Title: Mus musculus Non-selective voltage-gated ion channel VDAC1 (Vdac1) (entries 1 to 208 of 626)

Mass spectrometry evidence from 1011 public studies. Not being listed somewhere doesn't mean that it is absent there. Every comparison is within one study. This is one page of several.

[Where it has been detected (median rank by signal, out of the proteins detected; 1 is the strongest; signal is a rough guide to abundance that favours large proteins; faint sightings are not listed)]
* frontal cortex [rank 16 of 4200 (3 studies, 15 to 100)]
* cultured hippocampal neurons [rank 25 of 4400 (1 study)]
* liver-recruited macrophages [rank 27 of 4600 (1 study)]
* mixed forebrain culture [rank 23 of 3300 (1 study)]
* prefrontal cortex [rank 34 of 5600 (4 studies, 17 to 51)]
* Purkinje cells [rank 23 of 2600 (1 study)]
* hippocampal neurons [rank 42 of 7300 (2 studies, 28 to 57)]
* primary neurons [rank 36 of 5000 (2 studies, 35 to 37)]
* diaphragm [rank 41 of 6100 (1 study)]
* gastric epithelial cells [rank 37 of 4400 (1 study)]
* colon epithelium (Mus musculus with Citrobacter rodentium) [rank 46 of 6300 (1 study)]
* muscle-tendon junction [rank 34 of 3400 (1 study)]
* corpus callosum [rank 44 of 5100 (2 studies, 38 to 50)]
* cortical neurons [rank 44 of 4900 (9 studies, middle half 39 to 190)]
* striatum [rank 44 of 4700 (11 studies, middle half 37 to 56)]
* olfactory bulb [rank 39 of 3600 (3 studies, 15 to 320)]
* neural retina [rank 52 of 6200 (2 studies, 34 to 70)]
* hippocampal CA pyramidal cell layer [rank 42 of 3800 (1 study)]
* cortical GFP-negative cells [rank 44 of 3900 (2 studies, 36 to 51)]
* cortical cultures (Mus musculus with Human alphaherpesvirus 1) [rank 45 of 4100 (1 study)]
* brainstem [rank 50 of 5000 (2 studies, 48 to 52)]
* cerebral cortex [rank 49 of 4400 (16 studies, middle half 40 to 100)]
* hepatoma cells [rank 69 of 8600 (1 study)]
* motor cortex [rank 34 of 2100 (1 study)]
* Y1 cells [rank 44 of 3400 (1 study)]
* medial prefrontal cortex [rank 37 of 2400 (1 study)]
* caudate putamen [rank 29 of 1500 (1 study)]
* dentate gyrus granule cell layer [rank 47 of 3700 (1 study)]
* skeletal muscle fibers [rank 30 of 1500 (3 studies, 26 to 38)]
* hippocampal graft (Homo sapiens with Mus musculus) [rank 69 of 7600 (1 study)]
* colon epithelial cells [rank 55 of 4700 (5 studies, 24 to 120)]
* left atrium [rank 59 of 5300 (2 studies, 33 to 85)]
* ventral tegmental area [rank 47 of 3200 (1 study)]
* intestinal epithelial cells [rank 71 of 7300 (1 study)]
* thalamus [rank 61 of 5200 (2 studies, 33 to 89)]
* nucleus accumbens [rank 36 of 1700 (4 studies, 28 to 1200)]
* suprachiasmatic nucleus [rank 34 of 1500 (1 study)]
* right ventricle [rank 63 of 4800 (4 studies, 48 to 78)]
* medial forebrain bundle [rank 35 of 1500 (1 study)]
* GT1-7 cells [rank 56 of 3700 (1 study)]
* hippocampus [rank 59 of 4000 (49 studies, middle half 42 to 77)]
* muscle [rank 55 of 3500 (3 studies, 49 to 59)]
* astrocytes [rank 79 of 6800 (2 studies, 73 to 85)]
* kidney glomerulus [rank 94 of 8800 (1 study)]
* hypothalamus [rank 63 of 3900 (9 studies, middle half 58 to 71)]
* right atrium [rank 75 of 5500 (2 studies, 51 to 99)]
* Neuro-2a cells [rank 75 of 5200 (4 studies, 58 to 180)]
* quadriceps muscle [rank 58 of 3100 (3 studies, 29 to 110)]
* ventral mesencephalon [rank 40 of 1500 (1 study)]
* retina [rank 58 of 3000 (16 studies, middle half 42 to 74)]
* left ventricle [rank 72 of 4600 (7 studies, 41 to 150)]
* glomeruli [rank 100 of 9700 (1 study)]
* cerebellum [rank 62 of 3400 (13 studies, middle half 53 to 72)]
* cortico-hippocampal neurons [rank 66 of 3800 (1 study)]
* ML-1 cells [rank 90 of 7000 (1 study)]
* cancer-associated fibroblasts [rank 81 of 5500 (1 study)]
* hippocampal slice culture [rank 46 of 1800 (1 study)]
* skeletal muscle [rank 60 of 3000 (18 studies, middle half 48 to 80)]
* heart left ventricle [rank 56 of 2500 (8 studies, middle half 50 to 71)]
* brain endothelial cells [rank 62 of 3100 (7 studies, 31 to 310)]
* spinal cord [rank 65 of 3300 (6 studies, 27 to 1100)]
* gastrocnemius muscle [rank 55 of 2300 (8 studies, middle half 43 to 64)]
* cardiomyocytes [rank 49 of 1800 (3 studies, 30 to 53)]
* podocytes [rank 86 of 5500 (2 studies, 61 to 110)]
* extensor digitorum longus muscle [rank 68 of 3400 (2 studies, 41 to 95)]
* 3T3-L1 adipocytes [rank 64 of 3000 (1 study)]
* heart [rank 68 of 3300 (40 studies, middle half 47 to 87)]
* cortical neurons (Mus musculus with West Nile virus) [rank 83 of 4800 (1 study)]
* cardiac outflow tract [rank 98 of 6200 (1 study)]
* tibialis anterior muscle [rank 54 of 1900 (4 studies, 48 to 100)]
* kidney [rank 85 of 4600 (29 studies, middle half 50 to 120)]
* gastruloids [rank 91 of 5000 (1 study)]
* pancreatic cancer organoids [rank 92 of 5100 (1 study)]
* γδT17 cells [rank 100 of 6100 (1 study)]
* brain [rank 86 of 4400 (46 studies, middle half 48 to 140)]
* soleus muscle [rank 68 of 2700 (9 studies, middle half 52 to 98)]
* forebrain excitatory neurons [rank 89 of 4700 (1 study)]
* cerebral microvessels [rank 63 of 2300 (1 study)]
* kidney tubules [rank 110 of 6100 (2 studies, 100 to 110)]
* lymph node fibroblastic reticular cells [rank 73 of 2800 (1 study)]
* cortex [rank 70 of 2500 (5 studies, 39 to 85)]
* triceps brachii muscle [rank 64 of 2000 (1 study)]
* cone photoreceptors [rank 48 of 1100 (1 study)]
* forebrain [rank 99 of 4700 (2 studies, 87 to 110)]
* spinal cord neural stem cells [rank 110 of 5400 (1 study)]
* superior mesenteric artery [rank 75 of 2400 (1 study)]
* dorsal root ganglion [rank 140 of 7900 (3 studies, 36 to 140)]
* submandibular gland [rank 97 of 3900 (1 study)]
* small intestine epithelium [rank 100 of 4200 (2 studies, 83 to 120)]
* intestinal crypts [rank 98 of 3800 (2 studies, 97 to 98)]
* glomerulus [rank 110 of 4200 (5 studies, 73 to 300)]
* C2C12 myotubes [rank 100 of 3700 (4 studies, 66 to 240)]
* thymus [rank 150 of 7800 (3 studies, 80 to 160)]
* heart infarct border zone [rank 90 of 2900 (1 study)]
* MIN6 cells [rank 130 of 5600 (2 studies, 79 to 170)]
* macrophages [rank 120 of 5500 (2 studies, 65 to 180)]
* pluripotent stem cells [rank 140 of 7000 (1 study)]
* pericytes [rank 120 of 5000 (1 study)]
* intestinal smooth muscle [rank 54 of 960 (1 study)]
* kidney cortex [rank 72 of 1700 (2 studies, 38 to 110)]
* splenic red pulp macrophages [rank 140 of 6400 (1 study)]
* inhibitory forebrain neurons [rank 110 of 3800 (1 study)]
* mesangial cells [rank 100 of 3500 (1 study)]
* KPK cells [rank 110 of 3700 (1 study)]
* circle of Willis [rank 110 of 4000 (1 study)]
* ovary [rank 150 of 6900 (2 studies, 120 to 180)]
* pulmonary artery smooth muscle cells [rank 85 of 2200 (1 study)]
* skin fibroblasts [rank 130 of 5400 (1 study)]
* reprogrammed hepatocytes [rank 110 of 3800 (1 study)]
* tenocytes [rank 150 of 6200 (1 study)]
* pancreatic islets [rank 140 of 5500 (7 studies, 36 to 360)]
* KP-1 cells [rank 110 of 3600 (1 study)]
* microglia [rank 140 of 5600 (10 studies, middle half 80 to 190)]
* embryonic heart ventricle [rank 42 of 500 (1 study)]
* thoracic aorta [rank 130 of 4400 (2 studies, 96 to 160)]
* hematopoietic progenitor cells [rank 160 of 6600 (1 study)]
* NCU10K cells [rank 120 of 3600 (1 study)]
* cortical thymic epithelial cells [rank 110 of 2900 (1 study)]
* flexor digitorum brevis muscle [rank 81 of 1700 (1 study)]
* stomach [rank 170 of 7700 (3 studies, 97 to 200)]
* embryonic stem cells [rank 140 of 4900 (26 studies, middle half 110 to 190)]
* reticulocytes [rank 90 of 2000 (1 study)]
* primary myoblasts [rank 140 of 5000 (2 studies, 90 to 200)]
* cultured microglia [rank 170 of 7000 (1 study)]
* B16-F10 cells [rank 180 of 7400 (1 study)]
* spinal cord macrophages [rank 190 of 8400 (1 study)]
* activated splenocytes [rank 150 of 5000 (1 study)]
* nucleus pulposus [rank 140 of 4300 (1 study)]
* Pfa1 cells [rank 140 of 4100 (1 study)]
* LM3 cells [rank 170 of 5800 (1 study)]
* renal proximal tubule cells [rank 99 of 2000 (1 study)]
* primary hepatocytes [rank 160 of 4900 (2 studies, 150 to 160)]
* hepatocytes [rank 130 of 3600 (6 studies, 54 to 780)]
* intestinal organoids [rank 150 of 4600 (3 studies, 100 to 250)]
* adipose tissue [rank 180 of 6500 (1 study)]
* alveolar macrophages [rank 140 of 4000 (1 study)]
* tendon [rank 110 of 2300 (3 studies, 65 to 540)]
* AML12 cells [rank 150 of 4100 (3 studies, 90 to 310)]
* RAW264.7 cells (Mus musculus with Streptococcus suis) [rank 120 of 2800 (1 study)]
* retinal progenitor cells [rank 160 of 4700 (1 study)]
* distal colon [rank 190 of 6000 (1 study)]
* kidney (Mus musculus with Mouse kidney parvovirus) [rank 110 of 2100 (1 study)]
* sublingual gland [rank 150 of 3900 (1 study)]
* feces (microbial community with Mus musculus) [rank 66 of 680 (3 studies, 66 to 83)]
* embryo head [rank 220 of 7400 (1 study)]
* proximal colon [rank 200 of 5900 (1 study)]
* Hoxb8-FL cells [rank 130 of 2600 (1 study)]
* lymph node T cells [rank 210 of 7000 (1 study)]
* cecum [rank 170 of 4200 (1 study)]
* Hepa 1-6 cells [rank 200 of 6100 (2 studies, 140 to 260)]
* hematopoietic stem cells [rank 100 of 1500 (3 studies, 70 to 320)]
* jejunum [rank 180 of 4500 (4 studies, 32 to 290)]
* fibroblasts [rank 210 of 6400 (2 studies, 150 to 280)]
* gonadal white adipocytes [rank 230 of 7600 (1 study)]
* head [rank 200 of 5800 (1 study)]
* rectus femoris muscle [rank 140 of 2700 (1 study)]
* brown adipose tissue [rank 170 of 3800 (12 studies, middle half 120 to 190)]
* LLC cells [rank 200 of 5500 (1 study)]
* spinal cord stem cell cultures [rank 190 of 4900 (1 study)]
* calvarial osteoblasts [rank 190 of 4800 (1 study)]
* osteoclasts [rank 160 of 3400 (1 study)]
* dentate gyrus [rank 170 of 3800 (2 studies, 26 to 320)]
* fetal liver HSPCs [rank 170 of 3800 (1 study)]
* lung fibroblasts [rank 240 of 7100 (1 study)]
* lineage-negative bone marrow cells [rank 180 of 4000 (1 study)]
* cortical cultures [rank 150 of 2700 (2 studies, 43 to 250)]
* back skin [rank 170 of 3600 (1 study)]
* aortic root [rank 140 of 2400 (1 study)]
* blood progenitor cells [rank 270 of 8300 (1 study)]
* glomerular endothelial cells [rank 190 of 4000 (1 study)]
* embryonic cerebral cortex [rank 230 of 6200 (2 studies, 140 to 320)]
* bone marrow-derived dendritic cells [rank 160 of 2900 (2 studies, 120 to 200)]
* colon [rank 170 of 3400 (11 studies, middle half 120 to 250)]
* Hoxb8-derived neutrophils [rank 190 of 3900 (1 study)]
* lung tumor [rank 210 of 5000 (2 studies, 170 to 260)]
* heart endothelial cells [rank 87 of 820 (1 study)]
* C2C12 cells [rank 240 of 6100 (2 studies, 160 to 320)]
* paw skin [rank 260 of 6900 (2 studies, 200 to 310)]
* IMG microglial cells [rank 270 of 7700 (2 studies, 240 to 300)]
* small cell lung cancer cells [rank 230 of 5700 (1 study)]
* colon enterocytes [rank 120 of 1500 (1 study)]
* peritoneal macrophages [rank 260 of 6800 (1 study)]
* pancreatic cancer cells [rank 260 of 7100 (1 study)]
* urine [rank 70 of 500 (8 studies, middle half 48 to 140)]
* embryonic fibroblasts [rank 220 of 4800 (26 studies, middle half 180 to 330)]
* intestine [rank 240 of 6000 (4 studies, 100 to 640)]
* cytotoxic T cells [rank 250 of 6600 (5 studies, 170 to 340)]
* small intestine [rank 230 of 5200 (3 studies, 170 to 700)]
* cecal submucosal edema [rank 140 of 2100 (1 study)]
* pancreatic epithelial cells [rank 230 of 5400 (1 study)]
* B16 cells [rank 240 of 5600 (1 study)]
* mini-oocytes [rank 260 of 6000 (1 study)]
* NSC-34 cells [rank 260 of 6300 (1 study)]
* bone marrow pro/pre-B cells [rank 210 of 4200 (1 study)]
* forearm bone [rank 270 of 6400 (1 study)]
* skeletal muscle endothelial cells [rank 96 of 810 (1 study)]
* forepaw [rank 200 of 3500 (1 study)]
* synovial fluid cells [rank 190 of 3100 (1 study)]
* tail tendon [rank 160 of 2300 (1 study)]
* T-cell blasts [rank 220 of 4100 (1 study)]
* lung neutrophils [rank 220 of 4000 (2 studies, 120 to 320)]
* Pfa1 embryonic fibroblasts [rank 150 of 1900 (1 study)]
* Hoxb8-derived macrophages [rank 250 of 5100 (2 studies, 96 to 400)]
* T cells [rank 250 of 5100 (4 studies, 160 to 290)]
* prostate [rank 190 of 3100 (2 studies, 180 to 200)]
* mIMCD-3 cells [rank 250 of 5100 (2 studies, 240 to 250)]
* NIH-3T3 cells [rank 240 of 4600 (8 studies, middle half 220 to 390)]
* muscle satellite cells [rank 180 of 2700 (1 study)]